# LLPH – Protein LLP homolog in Bos taurus

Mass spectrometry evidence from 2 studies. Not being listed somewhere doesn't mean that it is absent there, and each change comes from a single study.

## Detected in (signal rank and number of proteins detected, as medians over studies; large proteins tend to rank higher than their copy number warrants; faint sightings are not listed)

soft palate epithelial cells (Bos taurus with Foot-and-mouth disease virus); #1400 of 2400 (1 study)
MDBK cells; #1800 of 3100 (1 study)
MDBK cells (Bos taurus with Caprine alphaherpesvirus 1); #2000 of 3100 (1 study)